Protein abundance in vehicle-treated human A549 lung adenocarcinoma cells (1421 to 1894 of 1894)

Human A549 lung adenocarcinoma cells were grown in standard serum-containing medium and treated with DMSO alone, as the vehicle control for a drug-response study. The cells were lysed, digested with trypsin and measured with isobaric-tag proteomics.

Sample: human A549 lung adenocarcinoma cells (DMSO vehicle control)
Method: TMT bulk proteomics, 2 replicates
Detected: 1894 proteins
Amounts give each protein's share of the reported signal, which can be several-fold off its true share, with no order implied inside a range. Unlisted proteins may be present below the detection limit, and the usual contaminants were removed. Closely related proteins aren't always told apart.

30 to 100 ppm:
ACAT2
ADAM10
ADRM1
AK3
AP1B1
ARL8B
ATP5PF
ATP6V1C1
B2M
BCAT2
BOP1
BUD31
CBX1
CHMP5
CLUH
CMAS
CNN3
COPS3
COPS5
CPNE1
CPOX
CPSF3
CSK
CTBP2
DDX24
DDX42
DDX47
DHFR
DIAPH1
DNAJA3
DNAJC11
DNM3
DRG1
DRG2
ERLEC1
ERLIN1
ERLIN2
ESYT2
FAM50A
FIP1L1
FMR1
FXR2
GAA
GAR1
GBA1
GFUS
GNG12
GOLT1B
GSS
GYG1
H1-10
HEXA
HPGD
HSPA4L
INA
IST1
JUP
KIF11
LIG1
LPP
LSM2
LUC7L3
LXN
LYPLA1
MAK16
MAP2K1
MAP2K3
MBOAT7
ME2
MOGS
MPDU1
MPHOSPH10
MRPL44
MRPS22
MRPS23
MRPS34
MRPS9
MT-ATP8
MT-CO2
MTA2
MTAP
MTHFD2
NACA4P
NAGK
NDUFA10
NDUFA6
NDUFB5
NDUFB7
NDUFB9
NDUFS8
NENF
NHERF1
NMES1
NOB1
NOL11
NRBP1
NT5C2
NUCB2
NUP155
NUP35
NUP37
NUP85
OSBP
OXSR1
P4HA1
PAGE5
PAIP1
PAPSS2
PC
PDCL3
PDLIM7
PGRMC2
PPP1CC
PRKCA
PRPF31
PRPF4
PTBP3
PTPN11
PTRHD1
PTTG1IP
PWP2
PYGL
RAB18
RANGAP1
RBM3
RHOA
RO60
RPA3
RPRD1B
RRM2
RRP8
RTN3
SACM1L
SAFB2
SCARB2
SEC11A
SF3B4
SHMT1
SMARCC2
SMC4
SNX1
SNX2
SNX6
SPAG9
SRSF10
SRSF2
SRSF5
SRSF6
STK24
STOM
SUMF2
SYNGR2
TAX1BP3
TBCE
TBL2
TBRG4
TEX10
TIGAR
TM9SF3
TOLLIP
TOMM22
TRIP6
TRMT112
TST
TUBB2A
TXLNA
UBLCP1
USO1
VIRMA
WDR18
WDR36
WDR77
XPOT
YBX3
YTHDF1
ZFR

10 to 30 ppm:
AAAS
AASDHPPT
ABCD3
ACTBL2
AKR7A2
AKT2
ANKFY1
AP2A2
AP2S1
AP3D1
APOBEC3C
APOO
ARHGEF2
ARL6IP5
ARPC1A
ASS1
ATAD1
ATG3
ATP5MF
BAX
BCAS2
BPNT1
BYSL
CARM1
CCDC47
CCDC6
CD2BP2
CDK2
CDK5
CELF1
CEP290
CERS2
CHP1
CIAO1
CLIC4
CNPY3
COASY
CRNKL1
CSNK2A2
CTPS2
CTR9
CUL1
CYFIP1
DBN1
DCPS
DDX20
DDX27
DNAJB11
DNAJB4
DNAJC3
DNM1
DNM2
DNMT1
DPM1
DPM3
DYNLRB1
EBP
ECPAS
ELP1
EML4
ENO2
EPB41L2
ETHE1
EXOSC2
EXOSC4
FAF2
FAH
FAHD1
FAM98A
FAM98B
FLOT2
FN3KRP
GALE
GBF1
GGT3P
GIT1
GLB1
GLG1
GMFB
GNE
GNPNAT1
GORASP2
GRN
HAT1
HCCS
HDGFL3
HEBP2
HIBADH
HNRNPLL
HPCA
HSP90AA2P
HSPBP1
IGF2BP2
ILVBL
IRF2BP1
ITGAV
JMJD6
KPNA3
KRI1
LACTB
LAMC1
LPCAT1
LRRC40
LSM12
LYAR
MACROH2A2
MAGED2
MAP1S
MAP2K2
MAPK1
MINPP1
MRE11
MRPL37
MRPL4
MRPL49
MRPS27
MTDH
NCAPD2
NDUFB10
NDUFS5
NOL6
NOL9
NTMT1
NUBP2
NUDCD1
NUP107
NUP160
NUP58
NUP88
OAS3
OCIAD1
OGDHL
PABPN1
PALLD
PAPSS1
PBDC1
PCBP3
PDS5A
PDXK
PFKL
PITPNB
PLP2
PMVK
POP1
POTEI
PPP2CB
PRCP
PRXL2A
PTPA
PWP1
PXN
PYCR3
PYGM
RAB13
RAB5A
RAD50
RALA
RBM12
RBM28
RBM42
RDH11
RFC5
RHOC
RHOG
RPP30
S100A3
SARS2
SCAMP3
SCRIB
SCRN1
SEC23IP
SEH1L
SEPTIN10
SLC25A12
SLC2A1
SLTM
SMAP
SMARCA1
SMNDC1
SNRPA1
SRPRA
SRXN1
STT3B
SURF4
SYAP1
SYMPK
TBL3
TCERG1
TFB2M
THOC3
THOC6
TIA1
TKFC
TMCO1
TMED4
TMEM167A
TNFAIP2
TNPO2
TNS3
TOP2B
TOR1A
TRMT6
TRMT61A
TSG101
TSR1
TTLL12
TYMS
U2AF1
U2AF1L4
U2SURP
UBA3
UBA5
UBE2Z
UFD1
UFM1
UQCRFS1
UROD
USP10
USP11
USP9X
UTP4
VPS4A
VPS4B
WBP11
WDR82

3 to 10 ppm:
AATF
ACTL6A
ACTN3
ADPGK
AKR1C1
ARL8A
ARMT1
ATP5F1EP2
BID
CAND2
CCNT1
CDC27
CES1P1
CETN2
CLIC5
DHX30
DOHH
ECI2
EHD4
EIF4G3
EPS8L2
ERAP1
EXOSC3
EXOSC5
EXOSC6
FIS1
GNAI3
GNS
GTF2E1
H3C1
H3C15
HMBS
HNRNPA1L3
ILKAP
MAVS
MRPL38
MTHFD1L
MYH14
MYO1E
NAE1
NCAPG
NFKB1
NUDT2
OSBPL8
PDE12
PDS5B
PIN1
PML
PNO1
POLD1
POLDIP2
POTEKP
PPIAL4H
PRP4K
PRPSAP2
RALB
RHOT2
RRM2B
SAR1B
SMAD2
THUMPD1
TIMM8A
TK1
TNPO3
TP53
UAP1
UBQLN4
WDR26
ZPR1

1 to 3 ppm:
CLTCL1
DR1
TBL1X
TUBA1A